# Mus musculus Tollip, Toll-interacting protein [Q9QZ06] (entries 1 to 172 of 344)

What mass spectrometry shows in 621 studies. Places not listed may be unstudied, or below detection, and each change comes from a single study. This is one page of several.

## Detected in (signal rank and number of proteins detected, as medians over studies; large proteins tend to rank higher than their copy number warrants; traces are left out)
  dentate gyrus — no. 400 of 3800 (2 studies, 250 to 550)
  olfactory bulb — no. 400 of 3600 (3 studies, 350 to 990)
  intestinal epithelial cells — no. 630 of 7300 (1 study)
  cerebral microvessels — no. 470 of 2300 (1 study)
  gonadal white adipocytes — no. 940 of 7600 (1 study)
  midbrain — no. 770 of 5100 (1 study)
  astrocytes — no. 980 of 6800 (2 studies, 790 to 1200)
  pancreatic beta cells — no. 630 of 2700 (2 studies, 420 to 840)
  pancreatic islets — no. 950 of 5700 (6 studies, 580 to 1800)
  dorsal root ganglion — no. 1100 of 7900 (3 studies, 580 to 2900)
  hippocampal neurons — no. 1100 of 7300 (2 studies, 730 to 1500)
  peripheral nerve — no. 740 of 2900 (1 study)
  frontal cortex — no. 900 of 4200 (3 studies, 690 to 1100)
  thalamus — no. 990 of 5200 (2 studies, 710 to 1300)
  peritoneal macrophages — no. 1200 of 6800 (1 study)
  cortex — no. 960 of 4200 (3 studies, 770 to 1600)
  forebrain — no. 1000 of 4700 (2 studies, 640 to 1400)
  hypothalamus — no. 990 of 3900 (9 studies, middle half 680 to 1100)
  spinal cord — no. 900 of 3300 (5 studies, 520 to 1700)
  corpus callosum — no. 1200 of 5100 (2 studies, 890 to 1400)
  brainstem — no. 1200 of 5000 (2 studies, 760 to 1600)
  glomeruli — no. 1600 of 9700 (1 study)
  round spermatids — no. 1300 of 6100 (2 studies, 1200 to 1500)
  paw skin — no. 1400 of 6900 (2 studies, 1200 to 1600)
  pelvis — no. 1300 of 6100 (1 study)
  striatum — no. 1200 of 4900 (10 studies, middle half 1100 to 1500)
  brain — no. 1200 of 5000 (43 studies, middle half 780 to 1400)
  hippocampus — no. 1100 of 4200 (44 studies, middle half 870 to 1400)
  femur — no. 1400 of 6200 (1 study)
  heart left ventricle — no. 1200 of 5000 (3 studies, 1100 to 3000)
  Hoxb8-derived neutrophils — no. 1100 of 3900 (1 study)
  medial forebrain bundle — no. 670 of 1500 (1 study)
  mixed forebrain culture — no. 1000 of 3300 (1 study)
  MII oocytes — no. 1300 of 5200 (3 studies, 1300 to 2100)
  hippocampal CA pyramidal cell layer — no. 1100 of 3800 (1 study)
  ventral tegmental area — no. 1000 of 3200 (1 study)
  cultured hippocampal neurons — no. 1200 of 4400 (1 study)
  primary neurons — no. 1700 of 9200 (1 study)
  forearm bone — no. 1400 of 6400 (1 study)
  macrophages — no. 1300 of 5500 (2 studies, 1100 to 1600)
  left ventricle — no. 1200 of 4700 (6 studies, 820 to 2200)
  subcutaneous adipose tissue — no. 1400 of 6200 (2 studies, 1400 to 1500)
  cerebral cortex — no. 1300 of 4800 (14 studies, middle half 910 to 1500)
  medial prefrontal cortex — no. 900 of 2400 (1 study)
  right ventricle — no. 1300 of 4800 (4 studies, 1200 to 1500)
  reticulocytes — no. 830 of 2000 (1 study)
  retina — no. 1200 of 4500 (12 studies, middle half 1000 to 1800)
  motor cortex — no. 840 of 2100 (1 study)
  cortical cultures — no. 1200 of 4200 (1 study)
  cortical thymic epithelial cells — no. 1000 of 2900 (1 study)
  GT1-7 cells — no. 1200 of 3700 (1 study)
  alveolar macrophages — no. 1200 of 4000 (1 study)
  cerebellum — no. 1200 of 3600 (11 studies, middle half 930 to 1500)
  gonadal adipose tissue — no. 1600 of 6400 (1 study)
  visceral adipose tissue — no. 1600 of 6300 (2 studies)
  skin — no. 1000 of 2600 (3 studies, 790 to 2400)
  Hepa 1-6 cells — no. 1600 of 6100 (2 studies, 1400 to 1700)
  Hoxb8-derived macrophages — no. 1400 of 5100 (2 studies, 1200 to 1700)
  dentate gyrus granule cell layer — no. 1200 of 3700 (1 study)
  pancreas — no. 1700 of 7000 (3 studies, 1300 to 1800)
  prefrontal cortex — no. 1500 of 5600 (4 studies, 1200 to 1900)
  ventral mesencephalon — no. 780 of 1500 (1 study)
  stomach — no. 1800 of 7700 (3 studies, 1300 to 2600)
  caudate putamen — no. 780 of 1500 (1 study)
  brain endothelial cells — no. 1400 of 4900 (4 studies, 1100 to 1700)
  nucleus accumbens — no. 850 of 1700 (4 studies, 470 to 1100)
  subcutaneous white adipose tissue — no. 1600 of 6100 (3 studies, 1400 to 2000)
  soleus muscle — no. 1400 of 4500 (6 studies, 1100 to 1600)
  CGR8 cells — no. 1600 of 6000 (1 study)
  cortical cultures (Mus musculus with Human alphaherpesvirus 1) — no. 1300 of 4100 (1 study)
  C2C12 myotubes — no. 1300 of 3700 (4 studies, 650 to 1700)
  cardiomyocytes — no. 1300 of 3900 (2 studies, 1100 to 1500)
  C2C12 cells — no. 1800 of 7200 (1 study)
  back skin — no. 1300 of 3600 (1 study)
  immortalized macrophages — no. 1500 of 4900 (1 study)
  cultured microglia — no. 1800 of 7000 (1 study)
  oocytes and preimplantation embryos — no. 1100 of 2600 (1 study)
  mast cells — no. 1700 of 6600 (1 study)
  calvarial osteoblasts — no. 1500 of 4800 (1 study)
  sperm — no. 1400 of 4200 (3 studies, 1300 to 1800)
  alveolar type 2 cells — no. 1300 of 3700 (1 study)
  synovial fluid cells — no. 1200 of 3100 (1 study)
  right atrium — no. 1600 of 5500 (2 studies, 1500 to 1800)
  glomerulus — no. 1600 of 5100 (4 studies, 320 to 2500)
  adipose tissue — no. 1800 of 6500 (1 study)
  hippocampal slice culture — no. 930 of 1800 (1 study)
  sciatic nerve — no. 1600 of 5500 (6 studies, 1100 to 2200)
  epididymal white adipose tissue — no. 1600 of 5300 (4 studies, 1200 to 2000)
  hepatoma cells — no. 2100 of 8600 (1 study)
  liver-recruited macrophages — no. 1500 of 4600 (1 study)
  neural retina — no. 1800 of 6200 (2 studies, 1500 to 2000)
  cochlea — no. 810 of 1300 (1 study)
  splenic red pulp macrophages — no. 1800 of 6400 (1 study)
  lung fibroblasts — no. 1900 of 7100 (1 study)
  rectus femoris muscle — no. 1200 of 2700 (1 study)
  calvaria — no. 1600 of 4600 (1 study)
  3T3-L1 adipocytes — no. 1300 of 3000 (1 study)
  MIN6 cells — no. 1800 of 5600 (2 studies, 1400 to 2100)
  saliva — no. 1200 of 2700 (1 study)
  renal proximal tubule cells — no. 1100 of 2000 (1 study)
  full-grown oocytes — no. 1300 of 3200 (2 studies, 1200 to 1400)
  cancer-associated fibroblasts — no. 1800 of 5500 (1 study)
  E0771 cells — no. 1800 of 6000 (1 study)
  lung tumor — no. 1700 of 5000 (2 studies, 1400 to 1900)
  Purkinje cells — no. 1200 of 2600 (1 study)
  MH22a cells — no. 1900 of 6300 (1 study)
  cortico-hippocampal neurons — no. 1500 of 3800 (1 study)
  small intestine epithelium — no. 1600 of 4200 (2 studies, 830 to 2300)
  large intestine — no. 2100 of 7300 (1 study)
  forepaw — no. 1400 of 3500 (1 study)
  heart — no. 1500 of 3700 (31 studies, middle half 1100 to 1700)
  late 1-cell embryo — no. 1800 of 5200 (2 studies, 1400 to 2100)
  quadriceps muscle — no. 1600 of 4200 (2 studies, 1300 to 1900)
  lung — no. 1900 of 5700 (18 studies, middle half 1500 to 2200)
  left atrium — no. 1800 of 5300 (2 studies, 1600 to 1900)
  BV-2 cells — no. 1600 of 4300 (4 studies, 1100 to 3500)
  blastocyst — no. 1700 of 4400 (3 studies, 690 to 2900)
  lung neutrophils — no. 1600 of 4000 (2 studies, 910 to 2300)
  bone marrow — no. 2000 of 6200 (3 studies, 1800 to 2100)
  late 2-cell embryo — no. 1800 of 5200 (2 studies, 1600 to 2000)
  mammary tumor cells — no. 1300 of 2800 (2 studies, 1200 to 1400)
  microglia — no. 2000 of 6000 (9 studies, middle half 1900 to 2300)
  small cell lung cancer cells — no. 2000 of 5700 (1 study)
  bone marrow-derived dendritic cells — no. 1300 of 2600 (1 study)
  NIH-3T3 cells — no. 2000 of 5800 (4 studies, 1800 to 3000)
  bone marrow-derived dendritic cells (Mus musculus with Murine coronavirus) — no. 1300 of 2600 (1 study)
  bone marrow-derived macrophages (Mus musculus with Mycobacterium avium) — no. 1200 of 2100 (1 study)
  RAW264.7 cells (Mus musculus with Streptococcus suis) — no. 1400 of 2800 (1 study)
  lens fiber cells — no. 1300 of 2300 (1 study)
  podocytes — no. 2000 of 5500 (2 studies, 1600 to 2300)
  cardiac outflow tract — no. 2100 of 6200 (1 study)
  suprachiasmatic nucleus — no. 1000 of 1500 (1 study)
  gastrocnemius muscle — no. 1600 of 3800 (4 studies, 750 to 2000)
  cortical neurons — no. 2000 of 5500 (7 studies, 600 to 2900)
  bone marrow-derived macrophages — no. 1900 of 5100 (11 studies, middle half 1400 to 2100)
  type II pneumocytes — no. 1100 of 1600 (1 study)
  oocytes — no. 1600 of 3700 (3 studies, 1500 to 2000)
  circle of Willis — no. 1700 of 4000 (1 study)
  1-cell embryo — no. 1300 of 2500 (1 study)
  testis — no. 2000 of 5500 (8 studies, middle half 1700 to 2300)
  mini-oocytes — no. 2100 of 6000 (1 study)
  2-cell embryo — no. 1300 of 2200 (1 study)
  4-cell embryo — no. 1600 of 3600 (2 studies, 1200 to 2100)
  heart infarct border zone — no. 1500 of 2900 (1 study)
  skeletal muscle — no. 1700 of 3700 (11 studies, middle half 1400 to 2200)
  lymph node fibroblastic reticular cells — no. 1500 of 2800 (1 study)
  spermatocytes — no. 2400 of 7000 (1 study)
  pancreatic cancer cells — no. 2400 of 7100 (1 study)
  bone marrow neutrophils — no. 1800 of 4000 (3 studies, 1100 to 2100)
  small intestine — no. 2300 of 6900 (1 study)
  NCU10K cells — no. 1700 of 3600 (1 study)
  muscle — no. 1700 of 3500 (2 studies, 1600 to 1700)
  Neuro-2a cells — no. 2400 of 7200 (2 studies, 1900 to 2900)
  embryonic cerebral cortex — no. 2300 of 6200 (2 studies, 2100 to 2400)
  muscle-tendon junction — no. 1700 of 3400 (1 study)
  spleen — no. 2400 of 6600 (11 studies, middle half 1900 to 2900)
  pulmonary artery smooth muscle cells — no. 1400 of 2200 (1 study)
  bEnd.3 cells — no. 2200 of 5300 (2 studies, 1500 to 2900)
  brown adipose tissue — no. 2200 of 5300 (7 studies, 1300 to 2900)
  reprogrammed hepatocytes — no. 1900 of 3800 (1 study)
  IMG microglial cells — no. 2800 of 8100 (1 study)
  leukemia stem cells — no. 2400 of 6100 (2 studies, 1200 to 3600)
  spermatogonia — no. 2400 of 5900 (2 studies, 2200 to 2500)
  hematopoietic progenitor cells — no. 2500 of 6600 (1 study)
  iKras PDAC cells — no. 2200 of 5100 (1 study)
  fibroblasts — no. 2700 of 7900 (1 study)
  pericytes — no. 2200 of 5000 (1 study)
  bone marrow monocytes — no. 2000 of 4100 (1 study)
  intestine — no. 2400 of 6000 (4 studies, 1400 to 2900)
  neuroblastoma tumor — no. 2900 of 8200 (2 studies, 2300 to 3400)
  liver — no. 2300 of 5300 (66 studies, middle half 2100 to 2800)
  B16 cells — no. 2400 of 5600 (1 study)